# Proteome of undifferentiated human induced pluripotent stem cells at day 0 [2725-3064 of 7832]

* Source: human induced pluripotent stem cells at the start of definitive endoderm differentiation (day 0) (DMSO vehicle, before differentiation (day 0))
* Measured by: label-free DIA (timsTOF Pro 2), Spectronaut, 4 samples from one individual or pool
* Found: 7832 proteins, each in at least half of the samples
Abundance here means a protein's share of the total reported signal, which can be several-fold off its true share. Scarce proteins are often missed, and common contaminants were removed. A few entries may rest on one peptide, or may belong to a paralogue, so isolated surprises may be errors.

2725. CPNE3 (Copine-3): 61 ppm
2726. COG4 (Conserved oligomeric Golgi complex subunit 4): 61 ppm
2727. HDAC7 (Histone deacetylase 7): 61 ppm
2728. FASTKD2 (FAST kinase domain-containing protein 2, mitochondrial): 61 ppm
2729. CYTH2 (Cytohesin-2): 61 ppm
2730. GPN1 (GPN-loop GTPase 1): 61 ppm
2731. SELENOF (Selenoprotein F): 61 ppm
2732. DHX57 (Putative ATP-dependent RNA helicase DHX57): 61 ppm
2733. UTP15 (U3 small nucleolar RNA-associated protein 15 homolog): 61 ppm
2734. ARF5 (ADP-ribosylation factor 5): 61 ppm
2735. RSRC2 (Arginine/serine-rich coiled-coil protein 2): 61 ppm
2736. TRAPPC5 (Trafficking protein particle complex subunit 5): 61 ppm
2737. HIKESHI (Protein Hikeshi): 61 ppm
2738. FANCD2 (Fanconi anemia group D2 protein): 61 ppm
2739. CCDC9 (Coiled-coil domain-containing protein 9): 61 ppm
2740. SLC29A1 (Equilibrative nucleoside transporter 1): 61 ppm
2741. TIGAR (Fructose-2,6-bisphosphatase TIGAR): 61 ppm
2742. PTPRF (Receptor-type tyrosine-protein phosphatase F): 61 ppm
2743. POP7 (Ribonuclease P protein subunit p20): 61 ppm
2744. GRAMD1A (Protein Aster-A): 61 ppm
2745. CTTNBP2NL (CTTNBP2 N-terminal-like protein): 61 ppm
2746. SLC39A14 (Metal cation symporter ZIP14): 61 ppm
2747. TXNIP (Thioredoxin-interacting protein): 61 ppm
2748. MID1 (E3 ubiquitin-protein ligase Midline-1): 61 ppm
2749. SNAP23 (Synaptosomal-associated protein 23): 61 ppm
2750. GMDS (GDP-mannose 4,6 dehydratase): 61 ppm
2751. ERC1 (ELKS/Rab6-interacting/CAST family member 1): 61 ppm
2752. TPRG1L (Tumor protein p63-regulated gene 1-like protein): 61 ppm
2753. EDC3 (Enhancer of mRNA-decapping protein 3): 61 ppm
2754. TSN (Translin): 61 ppm
2755. RAB33B (Ras-related protein Rab-33B): 61 ppm
2756. LAD1 (Ladinin-1): 61 ppm
2757. CTDSPL2 (CTD small phosphatase-like protein 2): 61 ppm
2758. GATD3 (Glutamine amidotransferase-like class 1 domain-containing protein 3, mitochondrial): 61 ppm
2759. UBE4B (Ubiquitin conjugation factor E4 B): 61 ppm
2760. GNAI1 (Guanine nucleotide-binding protein G(i) subunit alpha-1): 60 ppm
2761. RTKN (Rhotekin): 60 ppm
2762. ABHD16A (Phosphatidylserine lipase ABHD16A): 60 ppm
2763. PDCL3 (Phosducin-like protein 3): 60 ppm
2764. RASA1 (Ras GTPase-activating protein 1): 60 ppm
2765. COMTD1 (Catechol O-methyltransferase domain-containing protein 1): 60 ppm
2766. ANKRD17 (Ankyrin repeat domain-containing protein 17): 60 ppm
2767. PTGR2 (Prostaglandin reductase 2): 60 ppm
2768. MFN2 (Mitofusin-2): 60 ppm
2769. PDHX (Pyruvate dehydrogenase protein X component, mitochondrial): 60 ppm
2770. APLP2 (Amyloid beta precursor like protein 2): 60 ppm
2771. CDK9 (Cyclin-dependent kinase 9): 60 ppm
2772. XPO6 (Exportin-6): 60 ppm
2773. CHD1L (Chromodomain-helicase-DNA-binding protein 1-like): 60 ppm
2774. PRXL2A (Peroxiredoxin-like 2A): 60 ppm
2775. MAPK8IP3 (C-Jun-amino-terminal kinase-interacting protein 3): 60 ppm
2776. SFRP2 (Secreted frizzled-related protein 2): 60 ppm
2777. RCL1 (RNA 3'-terminal phosphate cyclase-like protein): 60 ppm
2778. NOSIP (Nitric oxide synthase-interacting protein): 60 ppm
2779. PRMT3 (Protein arginine N-methyltransferase 3): 60 ppm
2780. PAK1IP1 (p21-activated protein kinase-interacting protein 1): 60 ppm
2781. CHML (Rab proteins geranylgeranyltransferase component A 2): 60 ppm
2782. OSGEP (tRNA N6-adenosine threonylcarbamoyltransferase): 60 ppm
2783. PICALM (Phosphatidylinositol-binding clathrin assembly protein): 60 ppm
2784. SEPTIN3 (Neuronal-specific septin-3): 60 ppm
2785. ARK2N (Protein ARK2N): 60 ppm
2786. VPS11 (Vacuolar protein sorting-associated protein 11 homolog): 60 ppm
2787. NUSAP1 (Nucleolar and spindle-associated protein 1): 60 ppm
2788. SLC30A7 (Zinc transporter 7): 60 ppm
2789. CPOX (Oxygen-dependent coproporphyrinogen-III oxidase, mitochondrial): 60 ppm
2790. TSFM (Elongation factor Ts, mitochondrial): 60 ppm
2791. PBK (Lymphokine-activated killer T-cell-originated protein kinase): 60 ppm
2792. TFB2M (Dimethyladenosine transferase 2, mitochondrial): 60 ppm
2793. YME1L1 (ATP-dependent zinc metalloprotease YME1L1): 60 ppm
2794. LAMTOR3 (Ragulator complex protein LAMTOR3): 60 ppm
2795. PPP1R12A (Protein phosphatase 1 regulatory subunit 12A): 60 ppm
2796. EIF2AK4 (eIF-2-alpha kinase GCN2): 60 ppm
2797. ECT2 (Protein ECT2): 59 ppm
2798. EYA3 (Protein phosphatase EYA3): 59 ppm
2799. TWF2 (Twinfilin-2): 59 ppm
2800. RPA2 (Replication protein A 32 kDa subunit): 59 ppm
2801. ACD (Adrenocortical dysplasia protein homolog): 59 ppm
2802. UBLCP1 (Ubiquitin-like domain-containing CTD phosphatase 1): 59 ppm
2803. CPT2 (Carnitine O-palmitoyltransferase 2, mitochondrial): 59 ppm
2804. RPS6KA1 (Ribosomal protein S6 kinase alpha-1): 59 ppm
2805. NDUFB6 (NADH dehydrogenase [ubiquinone] 1 beta subcomplex subunit 6): 59 ppm
2806. RDH14 (Retinol dehydrogenase 14): 59 ppm
2807. PMM2 (Phosphomannomutase 2): 59 ppm
2808. PIP5K1A (Phosphatidylinositol 4-phosphate 5-kinase type-1 alpha): 59 ppm
2809. AGPAT5 (1-acyl-sn-glycerol-3-phosphate acyltransferase epsilon): 59 ppm
2810. MTMR6 (Phosphatidylinositol-3,5-bisphosphate 3-phosphatase MTMR6): 59 ppm
2811. CHD3 (Chromodomain-helicase-DNA-binding protein 3): 59 ppm
2812. CD81 (CD81 antigen): 59 ppm
2813. SEH1L (Nucleoporin SEH1): 59 ppm
2814. ARHGEF1 (Rho guanine nucleotide exchange factor 1): 59 ppm
2815. HM13 (Signal peptide peptidase): 59 ppm
2816. CDC23 (Cell division cycle protein 23 homolog): 59 ppm
2817. LIN7C (Protein lin-7 homolog C): 59 ppm
2818. KPNA1 (Importin subunit alpha-5): 59 ppm
2819. NUDT9 (ADP-ribose pyrophosphatase, mitochondrial): 59 ppm
2820. PIH1D1 (PIH1 domain-containing protein 1): 59 ppm
2821. EML1 (Echinoderm microtubule-associated protein-like 1): 59 ppm
2822. TBCE (Tubulin-specific chaperone E): 59 ppm
2823. SELENON (Selenoprotein N): 59 ppm
2824. INPPL1 (Phosphatidylinositol 3,4,5-trisphosphate 5-phosphatase 2): 59 ppm
2825. DR1 (Protein Dr1): 59 ppm
2826. GABRA3 (Gamma-aminobutyric acid receptor subunit alpha-3): 59 ppm
2827. HDAC5 (Histone deacetylase 5): 59 ppm
2828. UQCC2 (Ubiquinol-cytochrome c reductase complex assembly factor 2): 59 ppm
2829. PPP1R7 (Protein phosphatase 1 regulatory subunit 7): 59 ppm
2830. GOLGA7 (Golgin subfamily A member 7): 59 ppm
2831. DDX20 (Probable ATP-dependent RNA helicase DDX20): 59 ppm
2832. PBXIP1 (Pre-B-cell leukemia transcription factor-interacting protein 1): 59 ppm
2833. DOCK7 (Dedicator of cytokinesis protein 7): 58 ppm
2834. ARFIP2 (Arfaptin-2): 58 ppm
2835. ACOX1 (Peroxisomal acyl-coenzyme A oxidase 1): 58 ppm
2836. CHRAC1 (Chromatin accessibility complex protein 1): 58 ppm
2837. PRR36 (Proline-rich protein 36): 58 ppm
2838. ATP6V0A2 (V-type proton ATPase 116 kDa subunit a 2): 58 ppm
2839. OSBPL11 (Oxysterol-binding protein-related protein 11): 58 ppm
2840. PPP4R3B (Serine/threonine-protein phosphatase 4 regulatory subunit 3B): 58 ppm
2841. WDR33 (pre-mRNA 3' end processing protein WDR33): 58 ppm
2842. TAX1BP3 (Tax1-binding protein 3): 58 ppm
2843. EHMT2 (Histone-lysine N-methyltransferase EHMT2): 58 ppm
2844. ATP1B1 (Sodium/potassium-transporting ATPase subunit beta-1): 58 ppm
2845. TPP1 (Tripeptidyl-peptidase 1): 58 ppm
2846. AGFG1 (Arf-GAP domain and FG repeat-containing protein 1): 58 ppm
2847. CPSF2 (Cleavage and polyadenylation specificity factor subunit 2): 58 ppm
2848. MT1G (Metallothionein-1G): 58 ppm
2849. PJA1 (E3 ubiquitin-protein ligase Praja-1): 58 ppm
2850. EARS2 (Nondiscriminating glutamyl-tRNA synthetase EARS2, mitochondrial): 58 ppm
2851. NDRG3 (Protein NDRG3): 58 ppm
2852. HPS5 (BLOC-2 complex member HPS5): 58 ppm
2853. SV2A (Synaptic vesicle glycoprotein 2A): 58 ppm
2854. ABRAXAS1 (BRCA1-A complex subunit Abraxas 1): 58 ppm
2855. NDUFA5 (NADH dehydrogenase [ubiquinone] 1 alpha subcomplex subunit 5): 58 ppm
2856. ATP5F1E (ATP synthase F(1) complex subunit epsilon, mitochondrial): 58 ppm
2857. SEC61A1 (Protein transport protein Sec61 subunit alpha isoform 1): 58 ppm
2858. MRPS31 (Small ribosomal subunit protein mS31): 58 ppm
2859. DVL2 (Segment polarity protein dishevelled homolog DVL-2): 58 ppm
2860. XPC (DNA repair protein complementing XP-C cells): 58 ppm
2861. MFN1 (Mitofusin-1): 58 ppm
2862. CDH2 (Cadherin-2): 58 ppm
2863. L2HGDH (L-2-hydroxyglutarate dehydrogenase, mitochondrial): 58 ppm
2864. SPAG5 (Sperm-associated antigen 5): 58 ppm
2865. CCS (Copper chaperone for superoxide dismutase): 58 ppm
2866. POLG (DNA polymerase subunit gamma-1): 58 ppm
2867. GINS4 (DNA replication complex GINS protein SLD5): 58 ppm
2868. DNAJC13 (DnaJ homolog subfamily C member 13): 58 ppm
2869. USP15 (Ubiquitin carboxyl-terminal hydrolase 15): 58 ppm
2870. CBX2 (Chromobox protein homolog 2): 58 ppm
2871. ATP6V1E1 (V-type proton ATPase subunit E 1): 58 ppm
2872. GULP1 (PTB domain-containing engulfment adapter protein 1): 58 ppm
2873. TMEM14C (Transmembrane protein 14C): 58 ppm
2874. ZNF622 (Cytoplasmic 60S subunit biogenesis factor ZNF622): 58 ppm
2875. UBE4A (Ubiquitin conjugation factor E4 A): 57 ppm
2876. VRK2 (Serine/threonine-protein kinase VRK2): 57 ppm
2877. DIDO1 (Death-inducer obliterator 1): 57 ppm
2878. NME7 (Nucleoside diphosphate kinase homolog 7): 57 ppm
2879. CREB1 (Cyclic AMP-responsive element-binding protein 1): 57 ppm
2880. ARAP1 (Arf-GAP with Rho-GAP domain, ANK repeat and PH domain-containing protein 1): 57 ppm
2881. GRHL2 (Grainyhead-like protein 2 homolog): 57 ppm
2882. ARL6IP6 (ADP-ribosylation factor-like protein 6-interacting protein 6): 57 ppm
2883. PLGRKT (Plasminogen receptor (KT)): 57 ppm
2884. CUL5 (Cullin-5): 57 ppm
2885. PEF1 (Peflin): 57 ppm
2886. MOV10 (Helicase MOV-10): 57 ppm
2887. TACC3 (Transforming acidic coiled-coil-containing protein 3): 57 ppm
2888. STARD4 (StAR-related lipid transfer protein 4): 57 ppm
2889. ARPC5 (Actin-related protein 2/3 complex subunit 5): 57 ppm
2890. IQCB1 (IQ calmodulin-binding motif-containing protein 1): 57 ppm
2891. CHERP (Calcium homeostasis endoplasmic reticulum protein): 57 ppm
2892. WNK3 (Serine/threonine-protein kinase WNK3): 57 ppm
2893. RAB3GAP1 (Rab3 GTPase-activating protein catalytic subunit): 57 ppm
2894. CCN1 (CCN family member 1): 57 ppm
2895. DPH2 (2-(3-amino-3-carboxypropyl)histidine synthase subunit 2): 57 ppm
2896. EI24 (Etoposide-induced protein 2.4 homolog): 57 ppm
2897. SMYD5 (Protein-lysine N-trimethyltransferase SMYD5): 57 ppm
2898. ZNF219 (Zinc finger protein 219): 57 ppm
2899. KRTCAP2 (Dolichyl-diphosphooligosaccharide--protein glycosyltransferase subunit KCP2): 57 ppm
2900. WDR6 (tRNA (34-2'-O)-methyltransferase regulator WDR6): 57 ppm
2901. PTGES2 (Prostaglandin E synthase 2): 57 ppm
2902. GJA1 (Gap junction alpha-1 protein): 57 ppm
2903. NFYC (Nuclear transcription factor Y subunit gamma): 57 ppm
2904. CNOT3 (CCR4-NOT transcription complex subunit 3): 57 ppm
2905. TOX4 (TOX high mobility group box family member 4): 57 ppm
2906. ARHGAP28 (Rho GTPase-activating protein 28): 57 ppm
2907. TBC1D4 (TBC1 domain family member 4): 57 ppm
2908. OSBPL10 (Oxysterol-binding protein-related protein 10): 57 ppm
2909. NCBP2 (Nuclear cap-binding protein subunit 2): 56 ppm
2910. APPL1 (DCC-interacting protein 13-alpha): 56 ppm
2911. TRMT5 (tRNA (guanine(37)-N(1))-methyltransferase): 56 ppm
2912. SYAP1 (Synapse-associated protein 1): 56 ppm
2913. CLASRP (CLK4-associating serine/arginine rich protein): 56 ppm
2914. HSD17B7 (3-keto-steroid reductase/17-beta-hydroxysteroid dehydrogenase 7): 56 ppm
2915. RPAP1 (RNA polymerase II-associated protein 1): 56 ppm
2916. LRPAP1 (Alpha-2-macroglobulin receptor-associated protein): 56 ppm
2917. TNIK (TRAF2 and NCK-interacting protein kinase): 56 ppm
2918. RBMS1 (RNA-binding motif, single-stranded-interacting protein 1): 56 ppm
2919. GMNN (Geminin): 56 ppm
2920. TUFT1 (Tuftelin): 56 ppm
2921. HIP1 (Huntingtin-interacting protein 1): 56 ppm
2922. CCDC134 (Coiled-coil domain-containing protein 134): 56 ppm
2923. DCUN1D5 (DCN1-like protein 5): 56 ppm
2924. PC (Pyruvate carboxylase, mitochondrial): 56 ppm
2925. WRAP53 (Telomerase Cajal body protein 1): 56 ppm
2926. IFT140 (Intraflagellar transport protein 140 homolog): 56 ppm
2927. MRPL57 (Large ribosomal subunit protein mL63): 56 ppm
2928. NME3 (Nucleoside diphosphate kinase 3): 56 ppm
2929. SLC20A2 (Sodium-dependent phosphate transporter 2): 56 ppm
2930. CTSB (Cathepsin B): 56 ppm
2931. BRD2 (Bromodomain-containing protein 2): 56 ppm
2932. SCYL2 (SCY1-like protein 2): 56 ppm
2933. RAP1BL (Ras-related protein Rap-1b-like protein): 56 ppm
2934. RPRD1A (Regulation of nuclear pre-mRNA domain-containing protein 1A): 56 ppm
2935. ROMO1 (Reactive oxygen species modulator 1): 56 ppm
2936. UFL1 (E3 UFM1-protein ligase 1): 56 ppm
2937. ROCK2 (Rho-associated protein kinase 2): 56 ppm
2938. EPS15L1 (Epidermal growth factor receptor substrate 15-like 1): 56 ppm
2939. RCN2 (Reticulocalbin-2): 56 ppm
2940. LAMB1 (Laminin subunit beta-1): 56 ppm
2941. IGLON5 (IgLON family member 5): 56 ppm
2942. TFCP2 (Alpha-globin transcription factor CP2): 56 ppm
2943. TPST2 (Protein-tyrosine sulfotransferase 2): 56 ppm
2944. ATAT1 (Alpha-tubulin N-acetyltransferase 1): 56 ppm
2945. MAN2C1 (Alpha-mannosidase 2C1): 56 ppm
2946. TRIM33 (E3 ubiquitin-protein ligase TRIM33): 56 ppm
2947. AP1S2 (AP-1 complex subunit sigma-2): 56 ppm
2948. ATAD1 (Outer mitochondrial transmembrane helix translocase): 56 ppm
2949. STXBP2 (Syntaxin-binding protein 2): 56 ppm
2950. BET1L (BET1-like protein): 56 ppm
2951. APOBEC3G (DNA dC->dU-editing enzyme APOBEC-3G): 56 ppm, seen in 3 of 4
2952. DNM1L (Dynamin-1-like protein): 56 ppm
2953. ABT1 (Activator of basal transcription 1): 56 ppm
2954. ARL6IP1 (ADP-ribosylation factor-like protein 6-interacting protein 1): 56 ppm
2955. CSNK2A2 (Casein kinase II subunit alpha'): 56 ppm
2956. SLC44A1 (Choline transporter-like protein 1): 56 ppm
2957. FASTKD5 (FAST kinase domain-containing protein 5, mitochondrial): 56 ppm
2958. PTDSS1 (Phosphatidylserine synthase 1): 55 ppm
2959. SCARB1 (Scavenger receptor class B member 1): 55 ppm
2960. NNT (NAD(P) transhydrogenase, mitochondrial): 55 ppm
2961. ARHGAP5 (Rho GTPase-activating protein 5): 55 ppm
2962. DOCK9 (Dedicator of cytokinesis protein 9): 55 ppm
2963. HPF1 (Histone PARylation factor 1): 55 ppm
2964. NIN (Ninein): 55 ppm
2965. AFTPH (Aftiphilin): 55 ppm
2966. MRPS18C (Small ribosomal subunit protein bS18m): 55 ppm
2967. CERT1 (Ceramide transfer protein): 55 ppm
2968. PARD6G (Partitioning defective 6 homolog gamma): 55 ppm
2969. USP8 (Ubiquitin carboxyl-terminal hydrolase 8): 55 ppm
2970. ASAH1 (Acid ceramidase): 55 ppm
2971. AUP1 (Lipid droplet-regulating VLDL assembly factor AUP1): 55 ppm
2972. UXT (Protein UXT): 55 ppm
2973. AAMP (Angio-associated migratory cell protein): 55 ppm
2974. SEC24B (Protein transport protein Sec24B): 55 ppm
2975. NSUN6 (tRNA (cytosine(72)-C(5))-methyltransferase NSUN6): 55 ppm
2976. FAM124A (Protein FAM124A): 55 ppm
2977. DNPH1 (5-hydroxymethyl-dUMP N-hydrolase): 55 ppm
2978. CECR2 (Chromatin remodeling regulator CECR2): 55 ppm
2979. GALNT2 (Polypeptide N-acetylgalactosaminyltransferase 2): 55 ppm
2980. PSME1 (Proteasome activator complex subunit 1): 55 ppm
2981. ALG5 (Dolichyl-phosphate beta-glucosyltransferase): 55 ppm
2982. ABI1 (Abl interactor 1): 55 ppm
2983. NIP7 (60S ribosome subunit biogenesis protein NIP7 homolog): 55 ppm
2984. CHD7 (Chromodomain-helicase-DNA-binding protein 7): 55 ppm
2985. PLPBP (Pyridoxal phosphate homeostasis protein): 55 ppm
2986. CLCN5 (H(+)/Cl(-) exchange transporter 5): 55 ppm
2987. QTRT2 (Queuine tRNA-ribosyltransferase accessory subunit 2): 55 ppm
2988. CHAMP1 (Chromosome alignment-maintaining phosphoprotein 1): 55 ppm
2989. AP1S1 (AP-1 complex subunit sigma-1A): 55 ppm
2990. ZNF462 (Zinc finger protein 462): 55 ppm
2991. FAM120A (Constitutive coactivator of PPAR-gamma-like protein 1): 55 ppm
2992. HEATR3 (HEAT repeat-containing protein 3): 55 ppm
2993. MTOR (Serine/threonine-protein kinase mTOR): 55 ppm
2994. POLA2 (DNA polymerase alpha subunit B): 55 ppm
2995. ZW10 (Centromere/kinetochore protein zw10 homolog): 55 ppm
2996. NUDT11 (Diphosphoinositol polyphosphate phosphohydrolase 3-beta): 55 ppm
2997. PCBP3 (Poly(rC)-binding protein 3): 55 ppm
2998. CAMKMT (Calmodulin-lysine N-methyltransferase): 55 ppm
2999. POLR3K (DNA-directed RNA polymerase III subunit RPC10): 55 ppm
3000. PIK3R4 (Phosphoinositide 3-kinase regulatory subunit 4): 55 ppm
3001. EIF2B3 (Translation initiation factor eIF2B subunit gamma): 55 ppm
3002. ZBTB8OS (Protein archease): 55 ppm
3003. BAG2 (BAG family molecular chaperone regulator 2): 54 ppm
3004. WDR43 (WD repeat-containing protein 43): 54 ppm
3005. RRAGC (Ras-related GTP-binding protein C): 54 ppm
3006. NVL (Nuclear valosin-containing protein-like): 54 ppm
3007. TRNT1 (CCA tRNA nucleotidyltransferase 1, mitochondrial): 54 ppm
3008. C1orf122 (Uncharacterized protein C1orf122): 54 ppm
3009. ISG20 (Interferon-stimulated gene 20 kDa protein): 54 ppm
3010. WASHC4 (WASH complex subunit 4): 54 ppm
3011. TTYH3 (Protein tweety homolog 3): 54 ppm
3012. MAP2K6 (Dual specificity mitogen-activated protein kinase kinase 6): 54 ppm
3013. CAP2 (Adenylyl cyclase-associated protein 2): 54 ppm
3014. TRRAP (Transformation/transcription domain-associated protein): 54 ppm
3015. ZMYM3 (Zinc finger MYM-type protein 3): 54 ppm
3016. CDC42BPB (Serine/threonine-protein kinase MRCK beta): 54 ppm
3017. NIT2 (Omega-amidase NIT2): 54 ppm
3018. SCML2 (Sex comb on midleg-like protein 2): 54 ppm
3019. RCOR2 (REST corepressor 2): 54 ppm
3020. GIT1 (ARF GTPase-activating protein GIT1): 54 ppm
3021. KHDRBS3 (KH domain-containing, RNA-binding, signal transduction-associated protein 3): 54 ppm
3022. PACSIN3 (Protein kinase C and casein kinase substrate in neurons protein 3): 54 ppm
3023. ASPH (Aspartyl/asparaginyl beta-hydroxylase): 54 ppm
3024. KIF1B (Kinesin-like protein KIF1B): 54 ppm
3025. FOXO1 (Forkhead box protein O1): 54 ppm
3026. DHX29 (ATP-dependent RNA helicase DHX29): 54 ppm
3027. SELENBP1 (Methanethiol oxidase): 54 ppm
3028. PPT2 (Lysosomal thioesterase PPT2): 54 ppm
3029. SRXN1 (Sulfiredoxin-1): 54 ppm
3030. ZWILCH (Protein zwilch homolog): 54 ppm
3031. TRIR (Telomerase RNA component interacting RNase): 54 ppm
3032. NF1 (Neurofibromin): 54 ppm
3033. OARD1 (ADP-ribose glycohydrolase OARD1): 54 ppm
3034. MCTS1 (Malignant T-cell-amplified sequence 1): 54 ppm
3035. ABRAXAS2 (BRISC complex subunit Abraxas 2): 54 ppm
3036. RHEB (GTP-binding protein Rheb): 54 ppm
3037. NEDD1 (Protein NEDD1): 54 ppm
3038. CRNKL1 (Crooked neck-like protein 1): 54 ppm
3039. ADPRH (ADP-ribosylhydrolase ARH1): 54 ppm
3040. FBXO30 (F-box only protein 30): 54 ppm
3041. PALD1 (Paladin): 54 ppm
3042. SACS (Sacsin): 54 ppm
3043. QNG1 (Queuosine 5'-phosphate N-glycosylase/hydrolase): 54 ppm
3044. KGD4 (Alpha-ketoglutarate dehydrogenase component 4): 54 ppm
3045. PARD6B (Partitioning defective 6 homolog beta): 54 ppm
3046. PPP2R5E (Serine/threonine-protein phosphatase 2A 56 kDa regulatory subunit epsilon isoform): 54 ppm
3047. TMEM41B (Transmembrane protein 41B): 54 ppm
3048. LSM14B (Protein LSM14 homolog B): 53 ppm
3049. SHPRH (E3 ubiquitin-protein ligase SHPRH): 53 ppm
3050. ASS1 (Argininosuccinate synthase): 53 ppm
3051. DHX8 (ATP-dependent RNA helicase DHX8): 53 ppm
3052. IVD (Isovaleryl-CoA dehydrogenase, mitochondrial): 53 ppm
3053. MSI1 (RNA-binding protein Musashi homolog 1): 53 ppm
3054. ATP6V1C1 (V-type proton ATPase subunit C 1): 53 ppm
3055. XAB2 (Pre-mRNA-splicing factor SYF1): 53 ppm
3056. AAR2 (Protein AAR2 homolog): 53 ppm
3057. APOO (MICOS complex subunit MIC26): 53 ppm
3058. PNKP (Bifunctional polynucleotide phosphatase/kinase): 53 ppm
3059. AGPAT2 (1-acyl-sn-glycerol-3-phosphate acyltransferase beta): 53 ppm
3060. BET1 (BET1 homolog): 53 ppm
3061. PSMG3 (Proteasome assembly chaperone 3): 53 ppm
3062. PPIL1 (Peptidyl-prolyl cis-trans isomerase-like 1): 53 ppm
3063. PXN (Paxillin): 53 ppm
3064. B3GNT7 (UDP-GlcNAc:betaGal beta-1,3-N-acetylglucosaminyltransferase 7): 53 ppm